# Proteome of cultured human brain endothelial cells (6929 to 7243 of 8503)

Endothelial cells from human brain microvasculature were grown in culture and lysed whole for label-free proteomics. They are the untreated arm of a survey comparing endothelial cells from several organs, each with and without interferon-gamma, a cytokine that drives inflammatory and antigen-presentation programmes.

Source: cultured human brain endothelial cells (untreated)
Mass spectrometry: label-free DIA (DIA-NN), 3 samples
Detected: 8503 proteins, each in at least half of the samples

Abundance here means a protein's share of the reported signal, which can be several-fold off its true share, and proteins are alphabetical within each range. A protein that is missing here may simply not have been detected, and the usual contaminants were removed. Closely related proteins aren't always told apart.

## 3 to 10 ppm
Gene	Description
ACAD10	Acyl-CoA dehydrogenase family member 10
ACSS1	Acetyl-coenzyme A synthetase 2-like, mitochondrial
ACTN2	Alpha-actinin-2
ADAM19	Disintegrin and metalloproteinase domain-containing protein 19
ADAM23	Disintegrin and metalloproteinase domain-containing protein 23
AEBP1	Adipocyte enhancer-binding protein 1
AFF1	AF4/FMR2 family member 1
AIF1L	Allograft inflammatory factor 1-like
ALG14	UDP-N-acetylglucosamine transferase subunit ALG14
ALKBH7	Alpha-ketoglutarate-dependent dioxygenase alkB homolog 7, mitochondrial
ANGPT1	Angiopoietin-1
ANKRD1	Ankyrin repeat domain-containing protein 1
APEX2	DNA-(apurinic or apyrimidinic site) endonuclease 2
ARL14EP	ARL14 effector protein
ARMC5	Armadillo repeat-containing protein 5
ARMCX6	Protein ARMCX6
ARSD	Arylsulfatase D
ATP9B	Probable phospholipid-transporting ATPase IIB
ATXN1	Ataxin-1
ATXN1L	Ataxin-1-like
AUH	Methylglutaconyl-CoA hydratase, mitochondrial
B3GALNT1	UDP-GalNAc:beta-1,3-N-acetylgalactosaminyltransferase 1
BAP1	Ubiquitin carboxyl-terminal hydrolase BAP1
BCL2L2	Bcl-2-like protein 2
BDH1	D-beta-hydroxybutyrate dehydrogenase, mitochondrial
BNIP3	BCL2/adenovirus E1B 19 kDa protein-interacting protein 3
BRD9	Bromodomain-containing protein 9
C1QTNF6	Complement C1q tumor necrosis factor-related protein 6
CAMK4	Calcium/calmodulin-dependent protein kinase type IV
CASC3	Protein CASC3
CCDC102A	Coiled-coil domain-containing protein 102A
CCDC106	Coiled-coil domain-containing protein 106
CCDC117	Coiled-coil domain-containing protein 117
CCDC174	Coiled-coil domain-containing protein 174
CCDC186	Coiled-coil domain-containing protein 186
CDC37L1	Hsp90 co-chaperone Cdc37-like 1
CDCP1	CUB domain-containing protein 1
CDK2AP1	Cyclin-dependent kinase 2-associated protein 1
CENATAC	Centrosomal AT-AC splicing factor
CISD3	CDGSH iron-sulfur domain-containing protein 3, mitochondrial
CKAP2	Cytoskeleton-associated protein 2
CKB	Creatine kinase B-type
CLEC1A	C-type lectin domain family 1 member A
CLK2	Dual specificity protein kinase CLK2
CLSTN3	Calsyntenin-3
CMTR2	Cap-specific mRNA (nucleoside-2'-O-)-methyltransferase 2
COP1	E3 ubiquitin-protein ligase COP1
COPZ2	Coatomer subunit zeta-2
COQ3	Ubiquinone biosynthesis O-methyltransferase, mitochondrial
CPNE8	Copine-8
CYB5D2	Neuferricin
DBNDD1	Dysbindin domain-containing protein 1
DCP2	m7GpppN-mRNA hydrolase
DENND4A	C-myc promoter-binding protein
DGKH	Diacylglycerol kinase eta
DGKQ	Diacylglycerol kinase theta
DGUOK	Deoxyguanosine kinase, mitochondrial
DHX34	Probable ATP-dependent RNA helicase DHX34
DMD	Dystrophin
DMTN	Dematin
DMXL2	DmX-like protein 2
DNAAF2	Protein kintoun
DNAJA4	DnaJ homolog subfamily A member 4
DROSHA	Ribonuclease 3
DUSP4	Dual specificity protein phosphatase 4
DXO	Decapping and exoribonuclease protein
DYNC2H1	Cytoplasmic dynein 2 heavy chain 1
EFEMP2	EGF-containing fibulin-like extracellular matrix protein 2
EMCN	Endomucin
ENTPD5	Nucleoside diphosphate phosphatase ENTPD5
ENTPD6	Ectonucleoside triphosphate diphosphohydrolase 6
EPS8L2	Epidermal growth factor receptor kinase substrate 8-like protein 2
ESS2	Splicing factor ESS-2 homolog
ETV3	ETS translocation variant 3
EVI2B	Protein EVI2B
EXD3	Exonuclease mut-7 homolog
EXT1	Exostosin-1
FAM222B	Protein FAM222B
FAM83G	Protein FAM83G
FANCI	Fanconi anemia group I protein
FASTKD1	FAST kinase domain-containing protein 1, mitochondrial
FBXL19	F-box/LRR-repeat protein 19
FERRY3	Ferry endosomal RAB5 effector complex subunit 3
FOSL2	Fos-related antigen 2
FUT1	Galactoside alpha-(1,2)-fucosyltransferase 1
GATA6	Transcription factor GATA-6
GDPD1	Lysophospholipase D GDPD1
GDPGP1	GDP-D-glucose phosphorylase 1
GNA14	Guanine nucleotide-binding protein subunit alpha-14
GNPTAB	N-acetylglucosamine-1-phosphotransferase subunits alpha/beta
GPATCH2	G patch domain-containing protein 2
GPR108	Protein GPR108
GPRC5B	G-protein coupled receptor family C group 5 member B
GPRIN1	G protein-regulated inducer of neurite outgrowth 1
GRK6	G protein-coupled receptor kinase 6
GSTCD	Glutathione S-transferase C-terminal domain-containing protein
GTF2H2C	General transcription factor IIH subunit 2-like protein
GTPBP3	5-taurinomethyluridine-[tRNA] synthase subunit GTPB3, mitochondrial
HNMT	Histamine N-methyltransferase
HPS5	BLOC-2 complex member HPS5
HSP90AA4P	Putative heat shock protein HSP 90-alpha A4
ICA1	Islet cell autoantigen 1
IDS	Iduronate 2-sulfatase
IFIH1	Interferon-induced helicase C domain-containing protein 1
IFT74	Intraflagellar transport protein 74 homolog
IFT81	Intraflagellar transport protein 81 homolog
IL17RC	Interleukin-17 receptor C
IL1RAP	Interleukin-1 receptor accessory protein
ILRUN	Protein ILRUN
INPP5A	Inositol polyphosphate-5-phosphatase A
ITGA11	Integrin alpha-11
JMJD1C	Probable JmjC domain-containing histone demethylation protein 2C
JMJD7	Bifunctional peptidase and (3S)-lysyl hydroxylase JMJD7
KANSL3	KAT8 regulatory NSL complex subunit 3
KCTD1	BTB/POZ domain-containing protein KCTD1
KDM1B	Lysine-specific histone demethylase 2
KDM3A	Lysine-specific demethylase 3A
KDM6A	Lysine-specific demethylase 6A
KDM8	Bifunctional peptidase and arginyl-hydroxylase JMJD5
KIAA1217	Sickle tail protein homolog
KIF16B	Kinesin-like protein KIF16B
KIF21A	Kinesin-like protein KIF21A
KLHL12	Kelch-like protein 12
KLHL20	Kelch-like protein 20
KLHL26	Kelch-like protein 26
KLHL36	Kelch-like protein 36
LMF1	Lipase maturation factor 1
LRRC8E	Volume-regulated anion channel subunit LRRC8E
LTBR	Tumor necrosis factor receptor superfamily member 3
LY75	Lymphocyte antigen 75
MARCHF3	E3 ubiquitin-protein ligase MARCHF3
MBIP	MAP3K12-binding inhibitory protein 1
MED28	Mediator of RNA polymerase II transcription subunit 28
MEST	Mesoderm-specific transcript homolog protein
METTL21A	Protein N-lysine methyltransferase METTL21A
MEX3A	RNA-binding protein MEX3A
MEX3C	RNA-binding E3 ubiquitin-protein ligase MEX3C
MIB2	E3 ubiquitin-protein ligase MIB2
MICB	MHC class I polypeptide-related sequence B
MIER2	Mesoderm induction early response protein 2
MIS12	Protein MIS12 homolog
MKNK2	MAP kinase-interacting serine/threonine-protein kinase 2
MPLKIP	M-phase-specific PLK1-interacting protein
MSL1	Male-specific lethal 1 homolog
MSL2	E3 ubiquitin-protein ligase MSL2
MSL3	MSL complex subunit 3
MTERF3	Transcription termination factor 3, mitochondrial
MTURN	Maturin
MYO9A	Unconventional myosin-IXa
NAB2	NGFI-A-binding protein 2
NACC2	Nucleus accumbens-associated protein 2
NCBP2AS2	Protein NCBP2AS2
NEIL1	Endonuclease 8-like 1
NEIL2	Endonuclease 8-like 2
NFATC4	Nuclear factor of activated T-cells, cytoplasmic 4
NFX1	Transcriptional repressor NF-X1
NIPA1	Magnesium transporter NIPA1
NOL12	Nucleolar protein 12
NOTCH4	Neurogenic locus notch homolog protein 4
NPDC1	Neural proliferation differentiation and control protein 1
NPR2	Atrial natriuretic peptide receptor 2
NSMCE1	Non-structural maintenance of chromosomes element 1 homolog
NSMCE2	E3 SUMO-protein ligase NSE2
NSRP1	Nuclear speckle splicing regulatory protein 1
NUAK1	NUAK family SNF1-like kinase 1
NUDT11	Diphosphoinositol polyphosphate phosphohydrolase 3-beta
NUDT22	Uridine diphosphate glucose pyrophosphatase NUDT22
NUP210	Nuclear pore membrane glycoprotein 210
NXT1	NTF2-related export protein 1
NYNRIN	Protein NYNRIN
OSGEPL1	tRNA N6-adenosine threonylcarbamoyltransferase, mitochondrial
PAK1	Serine/threonine-protein kinase PAK 1
PANK2	Pantothenate kinase 2, mitochondrial
PARP10	Protein mono-ADP-ribosyltransferase PARP10
PATZ1	POZ-, AT hook-, and zinc finger-containing protein 1
PAXIP1	PAX-interacting protein 1
PCGF5	Polycomb group RING finger protein 5
PCMTD2	Protein-L-isoaspartate O-methyltransferase domain-containing protein 2
PDCD1LG2	Programmed cell death 1 ligand 2
PECR	Peroxisomal trans-2-enoyl-CoA reductase
PEG10	Retrotransposon-derived protein PEG10
PHC3	Polyhomeotic-like protein 3
PHF20L1	PHD finger protein 20-like protein 1
PIAS2	E3 SUMO-protein ligase PIAS2
PIK3CG	Phosphatidylinositol 4,5-bisphosphate 3-kinase catalytic subunit gamma isoform
PKNOX1	Homeobox protein PKNOX1
PLAAT3	Phospholipase A and acyltransferase 3
PLEK2	Pleckstrin-2
PM20D2	Xaa-Arg dipeptidase
PNPLA4	Patatin-like phospholipase domain-containing protein 4
POLR3H	DNA-directed RNA polymerase III subunit RPC8
POMT1	Protein O-mannosyl-transferase 1
PPM1H	Protein phosphatase 1H
PPP2R3A	Serine/threonine-protein phosphatase 2A regulatory subunit B'' subunit alpha
PRKAB2	5'-AMP-activated protein kinase subunit beta-2
PRKX	cAMP-dependent protein kinase catalytic subunit PRKX
PRMT2	Protein arginine N-methyltransferase 2
PROS1	Vitamin K-dependent protein S
PROSER1	Proline and serine-rich protein 1
PRR11	Proline-rich protein 11
PTCD1	Pentatricopeptide repeat-containing protein 1, mitochondrial
PTGIS	Prostacyclin synthase
PTGR2	Prostaglandin reductase 2
PTGS2	Prostaglandin G/H synthase 2
PYGO2	Pygopus homolog 2
RAB3IP	Rab-3A-interacting protein
RAD51	DNA repair protein RAD51 homolog 1
RAPGEF5	Rap guanine nucleotide exchange factor 5
RASAL3	RAS protein activator like-3
RASSF3	Ras association domain-containing protein 3
RASSF8	Ras association domain-containing protein 8
RAVER2	Ribonucleoprotein PTB-binding 2
RBL2	Retinoblastoma-like protein 2
RCCD1	RCC1 domain-containing protein 1
RDH10	Retinol dehydrogenase 10
REXO1	RNA exonuclease 1 homolog
RFX2	DNA-binding protein RFX2
RHBDF2	Inactive rhomboid protein 2
RHOF	Rho-related GTP-binding protein RhoF
RLIM	E3 ubiquitin-protein ligase RLIM
RNASE1	Ribonuclease pancreatic
RNASEH1	Ribonuclease H1
RNF10	E3 ubiquitin-protein ligase RNF10
RNF220	E3 ubiquitin-protein ligase RNF220
RNPC3	RNA-binding region-containing protein 3
RPUSD3	Mitochondrial mRNA pseudouridine synthase RPUSD3
RPUSD4	Pseudouridylate synthase RPUSD4, mitochondrial
RTKN	Rhotekin
RUSC1	AP-4 complex accessory subunit RUSC1
RYBP	RING1 and YY1-binding protein
S1PR3	Sphingosine 1-phosphate receptor 3
SAP30L	Histone deacetylase complex subunit SAP30L
SAT2	Thialysine N-epsilon-acetyltransferase
SENP2	Sentrin-specific protease 2
SEPTIN5	Septin-5
SERPINI1	Neuroserpin
SGK3	Serine/threonine-protein kinase Sgk3
SIMC1	SUMO-interacting motif-containing protein 1
SIPA1L1	Signal-induced proliferation-associated 1-like protein 1
SKP2	S-phase kinase-associated protein 2
SLC18B1	MFS-type transporter SLC18B1
SLC1A4	Neutral amino acid transporter A
SLC25A16	Solute carrier family 25 member 16
SLC25A40	Mitochondrial glutathione transporter SLC25A40
SLC29A3	Equilibrative nucleoside transporter 3
SLC2A8	Solute carrier family 2, facilitated glucose transporter member 8
SLC30A5	Proton-coupled zinc antiporter SLC30A5
SLC35A1	CMP-sialic acid transporter
SLC35B3	Adenosine 3'-phospho 5'-phosphosulfate transporter 2
SLC4A10	Sodium-driven chloride bicarbonate exchanger
SLCO2A1	Solute carrier organic anion transporter family member 2A1
SNED1	Sushi, nidogen and EGF-like domain-containing protein 1
SNX21	Sorting nexin-21
SOX17	Transcription factor SOX-17
SP140L	Nuclear body protein SP140-like protein
SPATA33	Spermatogenesis-associated protein 33
SPECC1	Cytospin-B
SRD5A3	Polyprenal reductase
SRSF8	Serine/arginine-rich splicing factor 8
ST6GALNAC4	Alpha-N-acetyl-neuraminyl-2,3-beta-galactosyl-1,3-N-acetyl-galactosaminide alpha-2,6-sialyltransferase
STARD10	START domain-containing protein 10
STIM2	Stromal interaction molecule 2
STYX	Serine/threonine/tyrosine-interacting protein
SULT1C4	Sulfotransferase 1C4
SULT1E1	Sulfotransferase 1E1
SUPT20H	Transcription factor SPT20 homolog
SYNGR1	Synaptogyrin-1
SZT2	KICSTOR complex protein SZT2
TANC2	Protein TANC2
TEAD4	Transcriptional enhancer factor TEF-3
TENM2	Teneurin-2
TENT2	Poly(A) RNA polymerase GLD2
THAP12	52 kDa repressor of the inhibitor of the protein kinase
THG1L	Probable tRNA(His) guanylyltransferase
TIMM10B	Mitochondrial import inner membrane translocase subunit Tim10 B
TIMMDC1	Complex I assembly factor TIMMDC1, mitochondrial
TLN2	Talin-2
TMEM127	Transmembrane protein 127
TMEM35B	Transmembrane protein 35B
TMEM39B	Transmembrane protein 39B
TMTC4	Protein O-mannosyl-transferase TMTC4
TNFAIP1	BTB/POZ domain-containing adapter for CUL3-mediated RhoA degradation protein 2
TNFRSF6B	Tumor necrosis factor receptor superfamily member 6B
TNRC6C	Trinucleotide repeat-containing gene 6C protein
TOP3A	DNA topoisomerase 3-alpha
TRAPPC6A	Trafficking protein particle complex subunit 6A
TRIM46	Tripartite motif-containing protein 46
TRMT11	tRNA (guanine(10)-N(2))-methyltransferase TRMT11
TSC1	Hamartin
TSEN2	tRNA-splicing endonuclease subunit Sen2
TTC39B	Tetratricopeptide repeat protein 39B
TTPAL	Alpha-tocopherol transfer protein-like
TULP3	Tubby-related protein 3
TUT1	Speckle targeted PIP5K1A-regulated poly(A) polymerase
TXNDC11	Thioredoxin domain-containing protein 11
TXNL4B	Thioredoxin-like protein 4B
UCK1	Uridine-cytidine kinase 1
UGCG	Ceramide glucosyltransferase
ULK1	Serine/threonine-protein kinase ULK1
UNK	RING finger protein unkempt homolog
UQCC3	Ubiquinol-cytochrome-c reductase complex assembly factor 3
USP36	Ubiquitin carboxyl-terminal hydrolase 36
VPS54	Vacuolar protein sorting-associated protein 54
ZBTB33	Transcriptional regulator Kaiso
ZC3H10	Zinc finger CCCH domain-containing protein 10
ZNF280C	Zinc finger protein 280C
ZNF281	Zinc finger protein 281
ZNF316	Zinc finger protein 316
ZNF511	Zinc finger protein 511
ZNF592	Zinc finger protein 592
ZNF768	Zinc finger protein 768
ZNF787	Zinc finger protein 787
ZNRF1	E3 ubiquitin-protein ligase ZNRF1
ZNRF2	E3 ubiquitin-protein ligase ZNRF2
ZWINT	Outer kinetochore KNL1 complex subunit ZWINT